Rat INS-1E insulinoma cells after 24 hours of thapsigargin versus untreated (1 to 186 of 747)

INS-1E cells are an insulin-secreting rat insulinoma line used to study β-cell stress. Thapsigargin blocks the SERCA calcium pump of the endoplasmic reticulum, emptying ER calcium stores and provoking ER stress. This comparison sets cells exposed to 200 nM thapsigargin for 24 hours against cells harvested at the start.

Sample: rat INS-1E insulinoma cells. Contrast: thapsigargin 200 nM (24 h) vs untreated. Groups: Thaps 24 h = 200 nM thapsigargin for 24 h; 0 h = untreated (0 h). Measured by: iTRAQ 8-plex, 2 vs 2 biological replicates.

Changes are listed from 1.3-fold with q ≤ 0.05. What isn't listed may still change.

Of 5548 proteins compared, 64 were higher and 683 lower in “Thaps 24 h” than in “0 h”.

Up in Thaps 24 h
- Dishevelled associated activator of morphogenesis 1 (Predicted) (Daam1) [D4ABM3] | 5x, 2/2 agree, q=0.002
- D-2-hydroxyglutarate dehydrogenase, mitochondrial (D2hgdh) [P84850] | 3.2x, 2/2 agree, q=0.01
- Protein LOC100911132 (LOC100911132) [M0RDR7] | 3.1x, 2/2 agree, q=0.01
- Protein Cobra1 (Nelfb) [D4ACV0] | 3.1x, 2/2 agree, q=0.02
- Transcription factor A, mitochondrial (Tfam) [Q91ZW1] | 2.9x, 2/2 agree, q=0.02
- Protein Ppp2r5a (Ppp2r5a) [D3ZDI7] | 2.8x, 2/2 agree, q=0.02
- Protein Snx32 (Snx32) [F1LU14] | 2.7x, 2/2 agree, q=0.01
- Actin-related protein 2/3 complex subunit 5-like protein (Arpc5l) [A1L108] | 2.7x, 2/2 agree, q=0.009
- Acyl-coenzyme A thioesterase 2, mitochondrial (Acot2) [O55171] | 2.7x, 2/2 agree, q=0.01
- Protein Dfna5 (Dfna5) [F1MAG0] | 2.6x, 2/2 agree, q=0.03
- Dymeclin (Dym) [D3ZP27] | 2.6x, 2/2 agree, q=0.02
- Interleukin enhancer-binding factor 2 (Ilf2) [Q7TP98] | 2.6x, 2/2 agree, q=0.03
- Protein Rint1 (Rint1) [D4A4T6] | 2.6x, 2/2 agree, q=0.03
- Protein Brk1 (Brk1) [D3ZUP5] | 2.6x, 2/2 agree, q=0.03
- Discs, large homolog-associated protein 4 (Drosophila) (Dlgap4) [G3V927] | 2.6x, 2/2 agree, q=0.04
- Protein Rfx5 (Rfx5) [D3ZHD7] | 2.5x, 2/2 agree, q=0.04
- Retinol-binding protein 1 (Rbp1) [P02696] | 2.5x, 2/2 agree, q=0.02
- Protein Aimp1 (Aimp1) [Q4G079] | 2.5x, 2/2 agree, q=0.01
- Protein cereblon (Crbn) [Q56AP7] | 2.5x, 2/2 agree, q=0.03
- Tripartite motif-containing protein 72 (Trim72) [A0JPQ4] | 2.5x, 2/2 agree, q=0.03
- Nucleoside diphosphate kinase A (Nme1) [Q05982] | 2.4x, 2/2 agree, q=0.03
- Protein Dctn3 (Dctn3) [D4A1B8] | 2.4x, 2/2 agree, q=0.03
- Protein Txlng (Txlng) [Q4FZU5] | 2.3x, 2/2 agree, q=0.02
- NEDD8-activating enzyme E1 catalytic subunit (Uba3) [Q99MI7] | 2.3x, 2/2 agree, q=0.03
- UDP-glucuronosyltransferase 1A7 (Ugt1a7) [Q64633] | 2.3x, 2/2 agree, q=0.04
- Conserved helix-loop-helix ubiquitous kinase (Predicted) (Chuk) [G3V926] | 2.3x, 2/2 agree, q=0.03
- Tax1-binding protein 1 homolog (Tax1bp1) [Q66HA4] | 2.3x, 2/2 agree, q=0.02
- Protein Ppp2r4 (Ppp2r4) [B2RYQ2] | 2.2x, 2/2 agree, q=0.02
- Prostaglandin E synthase 2 (Predicted), isoform CRA_b (Ptges2) [D4AE56] | 2.2x, 2/2 agree, q=0.03
- Protein Tnpo3 (Tnpo3) [D4AAM0] | 2.2x, 2/2 agree, q=0.04
- Api5 protein (Api5) [B1WC49] | 2.2x, 2/2 agree, q=0.03
- Protein Nova2 (Nova2) [F1M4H5] | 2.2x, 2/2 agree, q=0.04
- Protein Rrp12 (Rrp12) [M0R3M8] | 2.2x, 2/2 agree, q=0.04
- RNA transcription, translation and transport factor protein (Rtraf) [Q6QI16] | 2.1x, 2/2 agree, q=0.03
- Beta-hexosaminidase subunit alpha (Hexa) [Q641X3] | 2.1x, 2/2 agree, q=0.04
- Protein RGD1306058 (RGD1306058) [D3ZPP9] | 2.1x, 2/2 agree, q=0.05
- Uncharacterized protein (D3ZW87) | 2.1x, 2/2 agree, q=0.02
- Vacuolar-sorting protein SNF8 (Snf8) [Q5RK19] | 2.1x, 2/2 agree, q=0.03
- Exportin 4 (Predicted) (Xpo4) [D3ZQI6] | 2.1x, 2/2 agree, q=0.03
- Oxaloacetate tautomerase Fahd2a, mitochondrial (Fahd2a) [B2RYW9] | 2.1x, 2/2 agree, q=0.02
- Protein Npepps (Npepps) [F1M9V7] | 2.1x, 2/2 agree, q=0.03
- Protein Ears2 (Ears2) [M0RBM1] | 2x, 2/2 agree, q=0.03
- Dihydrolipoamide branched chain transacylase E2 (Dbt) [B2GV15] | 2x, 2/2 agree, q=0.04
- Pyrroline-5-carboxylate reductase (Pycr1) [D3ZXI0] | 2x, 2/2 agree, q=0.04
- Protein Ptpdc1 (Ptpdc1) [D4ACD9] | 2x, 2/2 agree, q=0.04
- Proteasome activator complex subunit 2 (Psme2) [Q63798] | 2x, 2/2 agree, q=0.04
- E3 UFM1-protein ligase 1 (Ufl1) [B2GV24] | 2x, 2/2 agree, q=0.05
- DNA ligase (Lig3) [Q5U2M4] | 2x, 2/2 agree, q=0.05
- Secretagogin (Scgn) [F1LN07] | 2x, 2/2 agree, q=0.03
- Armc7 protein (Armc7) [B2GUY5] | 2x, 2/2 agree, q=0.04
- Protein Aldh1l2 (Aldh1l2) [D3ZTP0] | 2x, 2/2 agree, q=0.02
- eIF5-mimic protein 1 (Bzw2) [Q9WTT7] | 2x, 2/2 agree, q=0.04
- SAGA-associated factor 29 (Sgf29) [P0C606] | 2x, 2/2 agree, q=0.05
- AIP1, isoform CRA_a (Dpy30) [G3V946] | 2x, 2/2 agree, q=0.04
- EH domain-containing protein 3 (Ehd3) [Q8R491] | 2x, 2/2 agree, q=0.05
- Protein Abcb1b (Abcb1b) [D4A0Y9] | 1.9x, 2/2 agree, q=0.03
- Signal recognition particle subunit SRP72 (LOC100910272) [D4A7R0] | 1.9x, 2/2 agree, q=0.04
- Starch-binding domain-containing protein 1 (Stbd1) [Q5FVN1] | 1.9x, 2/2 agree, q=0.03
- 3-phosphoinositide-dependent protein kinase 1 (Pdk1) [F1MA54] | 1.9x, 2/2 agree, q=0.05
- Histone H2B type 1-A (H2bc1) [Q00729] | 1.9x, 2/2 agree, q=0.05
- Protein Ltn1 (Ltn1) [F1M9Q3] | 1.9x, 2/2 agree, q=0.04
- Protein Fam98b (Fam98b) [D4AE02] | 1.8x, 2/2 agree, q=0.05
- Prefoldin 5 (Predicted), isoform CRA_a (Pfdn5) [B5DFN4] | 1.8x, 2/2 agree, q=0.04
- Protein LOC502894 (LOC502894) [Q566D2] | 1.8x, 2/2 agree, q=0.04

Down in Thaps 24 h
- Protein Sumf2 (Sumf2) [D3ZTR4] | 16x, 2/2 agree, q=1e-05
- Protein LOC501282 (LOC501282) [M0R3V4] | 13x, 2/2 agree, q=1e-05
- Protein Prkcsh (Prkcsh) [B1WC34] | 9.9x, 2/2 agree, q=2e-05
- Cyclin D2, isoform CRA_d (Ccnd2) [G3V8M9] | 9.7x, 2/2 agree, q=8e-05
- Reticulocalbin-2 (Rcn2) [Q62703] | 9x, 2/2 agree, q=3e-05
- Islet amyloid polypeptide (Iapp) [P12969] | 7.5x, 2/2 agree, q=4e-05
- Neudesin (Nenf) [Q6IUR5] | 7.1x, 2/2 agree, q=9e-05
- 3-hydroxy-3-methylglutaryl-coenzyme A reductase (Hmgcr) [P51639] | 7x, 2/2 agree, q=4e-05
- Protein LOC100912469 (LOC100912469) [M0RDU8] | 6.8x, 2/2 agree, q=4e-05
- Hydroxymethylglutaryl-CoA synthase, cytoplasmic (Hmgcs1) [P17425] | 6.5x, 2/2 agree, q=4e-05
- High affinity nerve growth factor receptor (Ntrk1) [P35739] | 6.3x, 2/2 agree, q=4e-05
- AN1-type zinc finger protein 5 (Zfand5) [B5DF11] | 6.2x, 2/2 agree, q=6e-05
- E3 ubiquitin-protein ligase RNF187 (Rnf187) [D3Z8N2] | 6.1x, 2/2 agree, q=4e-05
- Protein disulfide isomerase Creld2 (Creld2) [Q4G063] | 6.1x, 2/2 agree, q=4e-05
- Protein O-fucosyltransferase 2 (Predicted), isoform CRA_a (Pofut2) [D3ZUN5] | 5.5x, 2/2 agree, q=4e-05
- Endoplasmic reticulum aminopeptidase 1 (Erap1) [Q4KMA8] | 5.4x, 2/2 agree, q=0.0001
- Serum paraoxonase/arylesterase 2 (Pon2) [Q6AXM8] | 5.1x, 2/2 agree, q=0.0001
- DnaJ homolog subfamily C member 3 (Dnajc3) [Q9R0T3] | 5.1x, 2/2 agree, q=9e-05
- Protein Sorl1 (Sorl1) [F1M135] | 5x, 2/2 agree, q=6e-05
- Protein S100-A10 (S100a10) [P05943] | 5x, 2/2 agree, q=0.0002
- Erp44 [Q5VLR5] | 4.8x, 2/2 agree, q=6e-05
- Transcription factor MafA (Mafa) [D3ZNT6] | 4.8x, 2/2 agree, q=9e-05
- Protein disulfide-isomerase A6 (Pdia6) [Q63081] | 4.7x, 2/2 agree, q=0.0001
- Hypoxia up-regulated protein 1 (Hyou1) [F1LN18] | 4.7x, 2/2 agree, q=7e-05
- Patatin-like phospholipase domain-containing protein 2 (Pnpla2) [P0C548] | 4.6x, 2/2 agree, q=0.0003
- Squalene synthase (Fdft1) [Q02769] | 4.5x, 2/2 agree, q=0.0002
- Protein Pnmal2 (Pnmal2) [D3ZQN3] | 4.4x, 2/2 agree, q=0.0001
- Protein Mrf (Myrf) [D4A352] | 4.3x, 2/2 agree, q=0.0002
- Calreticulin (Calr) [P18418] | 4.3x, 2/2 agree, q=8e-05
- Protein Serf2 (Serf2) [D4A1K5] | 4.1x, 2/2 agree, q=0.0001
- Endoplasmic reticulum resident protein 29 (Erp29) [P52555] | 4.1x, 2/2 agree, q=0.0003
- Endoplasmin (Hsp90b1) [Q66HD0] | 4.1x, 2/2 agree, q=9e-05
- Sterol regulatory element-binding protein 2 (Srebf2) [F1MA23] | 4.1x, 2/2 agree, q=0.0003
- E3 ubiquitin-protein ligase Praja-2 (Pja2) [Q63364] | 4.1x, 2/2 agree, q=0.0002
- Protein Fam115a (Fam115a) [D3Z8A4] | 4x, 2/2 agree, q=0.0001
- Prolyl 4-hydroxylase subunit alpha-1 (P4ha1) [P54001] | 4x, 2/2 agree, q=0.0003
- E3 ubiquitin-protein ligase UHRF1 (Uhrf1) [Q7TPK1] | 3.9x, 2/2 agree, q=0.0001
- Synaptotagmin-13 (Syt13) [Q925B5] | 3.8x, 2/2 agree, q=0.0001
- Protein Cdhr2 (Cdhr2) [D3ZAN2] | 3.7x, 2/2 agree, q=0.0001
- Protein Wnt (Wnt4) [Q4G052] | 3.7x, 2/2 agree, q=0.0001
- Collectrin (Cltrn) [Q9ESG3] | 3.7x, 2/2 agree, q=0.0006
- Deoxyuridine 5'-triphosphate nucleotidohydrolase (Dut) [P70583] | 3.6x, 2/2 agree, q=0.0002
- Mitochondrial import inner membrane translocase subunit Tim8 B (Timm8b) [P62078] | 3.6x, 2/2 agree, q=0.0006
- PDZK1-interacting protein 1 (Pdzk1ip1) [Q923S2] | 3.6x, 2/2 agree, q=0.0002
- Protein Dpy19l4 (Dpy19l4) [D3ZS95] | 3.6x, 2/2 agree, q=0.0002
- Stathmin (Stmn3) [D3ZI49] | 3.5x, 2/2 agree, q=0.0002
- Protein Mbrl (Mbrl) [F1LPC5] | 3.5x, 2/2 agree, q=0.0002
- Peroxiredoxin-4 (Prdx4) [Q9Z0V5] | 3.4x, 2/2 agree, q=0.0002
- Procollagen-proline, 2-oxoglutarate 4-dioxygenase (Proline 4-hydroxylase), alpha II polypeptide (Predicted), isoform CRA_a (P4ha2) [D3ZGT6] | 3.4x, 2/2 agree, q=0.0002
- Protein Foxred2 (Foxred2) [D4A1A1] | 3.4x, 2/2 agree, q=0.0003
- Protein Fam102a (Fam102a) [M0RAC2] | 3.3x, 2/2 agree, q=0.0002
- Potassium voltage-gated channel subfamily H member 6 (Kcnh6) [G3V720] | 3.3x, 2/2 agree, q=0.0004
- Protein Sez6l2 (Sez6l2) [D4A6P1] | 3.3x, 2/2 agree, q=0.0002
- Phosphatidylserine synthase 1 (Ptdss1) [F1MAI6] | 3.2x, 2/2 agree, q=0.0003
- Endoplasmic reticulum chaperone BiP (Hspa5) [P06761] | 3.1x, 2/2 agree, q=0.0002
- Protein Rnf170 (Rnf170) [M0R7Z2] | 3.1x, 2/2 agree, q=0.0002
- Protein Sema4b (Sema4b) [F1LSV0] | 3.1x, 2/2 agree, q=0.0002
- Calcium and integrin-binding protein 1 (Cib1) [Q9R010] | 3.1x, 2/2 agree, q=0.0003
- Protein Txndc5 (Txndc5) [D3ZZC1] | 3.1x, 2/2 agree, q=0.0003
- Protein wntless homolog (Wls) [Q6P689] | 3.1x, 2/2 agree, q=0.0003
- Thioredoxin domain-containing protein 15 (Txndc15) [Q5BJT4] | 3x, 2/2 agree, q=0.0003
- Ubiquitin-conjugating enzyme E2 S (Ube2s) [B5DFI8] | 3x, 2/2 agree, q=0.0005
- Keratin, type II cytoskeletal 8 (Krt8) [Q10758] | 3x, 2/2 agree, q=0.0003
- A disintegrin and metalloproteinase domain 17 (Tumor necrosis factor, alpha, converting enzyme), isoform CRA_a (Adam17) [G3V711] | 3x, 2/2 agree, q=0.0008
- Growth hormone receptor (Ghr) [P16310] | 3x, 2/2 agree, q=0.0003
- Uncharacterized protein (F1M582) | 3x, 2/2 agree, q=0.0004
- V-type proton ATPase subunit S1 (Atp6ap1) [O54715] | 2.9x, 2/2 agree, q=0.0003
- Protrudin (Zfyve27) [Q6P7B7] | 2.9x, 2/2 agree, q=0.0007
- Protein Kirrel3 (Kirrel3) [E9PTD7] | 2.9x, 2/2 agree, q=0.0003
- ER degradation enhancer, mannosidase alpha-like 2 (Edem2) [Q6AYI8] | 2.9x, 2/2 agree, q=0.0003
- Melanoma antigen, family D, 2 (Maged2) [Q3B7U1] | 2.9x, 2/2 agree, q=0.0003
- Protein LOC100912262 (LOC100912262) [G3V664] | 2.9x, 2/2 agree, q=0.0003
- Amyloid-beta precursor protein (App) [P08592] | 2.9x, 2/2 agree, q=0.0003
- Protein P4htm (P4htm) [D3ZJG3] | 2.9x, 2/2 agree, q=0.0003
- Peptidyl-prolyl cis-trans isomerase FKBP8 (Fkbp8) [Q3B7U9] | 2.8x, 2/2 agree, q=0.0003
- Iron-responsive element-binding protein 2 (Ireb2) [Q62751] | 2.8x, 2/2 agree, q=0.0003
- Myeloid leukemia factor 2 (Predicted), isoform CRA_a (Mlf2) [D3ZPN3] | 2.8x, 2/2 agree, q=0.0004
- Calsyntenin-3 (Clstn3) [G3V7J1] | 2.8x, 2/2 agree, q=0.0003
- Multiple inositol polyphosphate phosphatase 1 (Minpp1) [G3V7H2] | 2.8x, 2/2 agree, q=0.003
- Stathmin-2 (Stmn2) [P21818] | 2.7x, 2/2 agree, q=0.0004
- Tetratricopeptide repeat protein 17 (Ttc17) [B5DEL3] | 2.7x, 2/2 agree, q=0.0005
- Protein LOC100359539 (LOC100359539) [D4A7M6] | 2.7x, 2/2 agree, q=0.0003
- Protein Ect2 (Ect2) [D3ZXE7] | 2.7x, 2/2 agree, q=0.0005
- Sodium/hydrogen exchanger (Slc9a8) [G3V756] | 2.7x, 2/2 agree, q=0.01
- Protein Tmem131 (Tmem131) [F1M5G8] | 2.7x, 2/2 agree, q=0.0006
- JmjC domain-containing protein 8 (Jmjd8) [Q6AY40] | 2.6x, 2/2 agree, q=0.0007
- Dispatched homolog 2 (Drosophila) (Predicted), isoform CRA_d (Disp2) [D3ZBZ6] | 2.6x, 2/2 agree, q=0.0007
- Matrix metalloproteinase-24 (Mmp24) [M0RCS0] | 2.6x, 2/2 agree, q=0.0005
- LOC683077 protein (LOC683077) [Q66HF7] | 2.6x, 2/2 agree, q=0.001
- Attractin (Atrn) [Q99J86] | 2.6x, 2/2 agree, q=0.001
- Kelch-like protein 7 (Klhl7) [Q5XHZ6] | 2.5x, 2/2 agree, q=0.0008
- Importin subunit alpha (LOC100359600) [M0R7I0] | 2.5x, 2/2 agree, q=0.0005
- Protein Tuft1 (Tuft1) [D3ZKZ5] | 2.5x, 2/2 agree, q=0.0006
- Protein Wbp5 (Wbp5) [B2RYT6] | 2.5x, 2/2 agree, q=0.0007
- Uncharacterized protein (RT1-CE16) [F1M9F3] | 2.5x, 2/2 agree, q=0.008
- Integral membrane protein 2C (Itm2c) [Q5PQL7] | 2.5x, 2/2 agree, q=0.0005
- Protein Naa40 (Naa40) [D3ZZQ5] | 2.5x, 2/2 agree, q=0.0006
- Protein Cnpy3 (Cnpy3) [G3V828] | 2.5x, 2/2 agree, q=0.001
- DnaJ (Hsp40) homolog, subfamily B, member 12 (Dnajb12) [Q5FVC4] | 2.4x, 2/2 agree, q=0.0009
- Beta-secretase 1 (Bace1) [P56819] | 2.4x, 2/2 agree, q=0.0008
- Protein Amfr (Amfr) [D4ADJ6] | 2.4x, 2/2 agree, q=0.0008
- B-cell translocation gene 3, isoform CRA_b (Btg3) [A0JPM2] | 2.4x, 2/2 agree, q=0.0007
- Protein Stard4 (Stard4) [D3Z9I9] | 2.4x, 2/2 agree, q=0.002
- Protein Ero1lb (Ero1lb) [D3ZNZ5] | 2.4x, 2/2 agree, q=0.0007
- Envoplakin (Predicted) (Evpl) [G3V765] | 2.4x, 2/2 agree, q=0.0009
- Phytanoyl-CoA dioxygenase, peroxisomal (Phyh) [P57093] | 2.4x, 2/2 agree, q=0.001
- F-box/LRR-repeat protein 16 (Fbxl16) [Q5MJ12] | 2.4x, 2/2 agree, q=0.0007
- E3 ubiquitin-protein ligase TRIM35 (Trim35) [Q5RKG6] | 2.4x, 2/2 agree, q=0.001
- Neuronal pentraxin-1 (Nptx1) [P47971] | 2.3x, 2/2 agree, q=0.0008
- Protein Zcchc9 (Zcchc9) [Q5XII6] | 2.3x, 2/2 agree, q=0.002
- Protein Txndc11 (Txndc11) [B2RYB1] | 2.3x, 2/2 agree, q=0.002
- Protein LOC690918 (LOC690918) [D3ZI94] | 2.3x, 2/2 agree, q=0.0009
- Acyl-CoA 6-desaturase (Fads2) [Q9Z122] | 2.3x, 2/2 agree, q=0.0009
- Nucleobindin 2, isoform CRA_b (Nucb2) [G3V8R1] | 2.3x, 2/2 agree, q=0.0009
- Protein Fam171a2 (Fam171a2) [D3ZT47] | 2.3x, 2/2 agree, q=0.003
- Protein RGD1310352 (RGD1310352) [D3ZQ77] | 2.3x, 2/2 agree, q=0.001
- Leucine-zipper-like transcription regulator 1 (Lztr1) [B5DFI4] | 2.2x, 2/2 agree, q=0.001
- Exostoses (Multiple) 2 (Predicted) (Ext2) [E9PTT2] | 2.2x, 2/2 agree, q=0.001
- Glycosyltransferase 25 domain containing 1 (Colgalt1) [B1H282] | 2.2x, 2/2 agree, q=0.01
- Proprotein convertase subtilisin/kexin type 6 (Pcsk6) [F1LNB4] | 2.2x, 2/2 agree, q=0.002
- Serine palmitoyltransferase 1 (Sptlc1) [D4A2H2] | 2.2x, 2/2 agree, q=0.001
- Programmed cell death protein 4 (Pdcd4) [Q9JID1] | 2.2x, 2/2 agree, q=0.001

Lumenal ER proteins dominate the decreases, including calreticulin, endoplasmin, Hyou1, Pdia6, Creld2, Erp44 and reticulocalbin-2, alongside sterol-synthesis enzymes (Hmgcr, Hmgcs1, squalene synthase). β-cell identity markers also fall, with islet amyloid polypeptide down 7.5-fold and MafA 4.8-fold. Because lumenal ER residents can leave cells when ER calcium is depleted, their loss here need not mean reduced synthesis; the baseline is the 0 h sample, not time-matched untreated cells.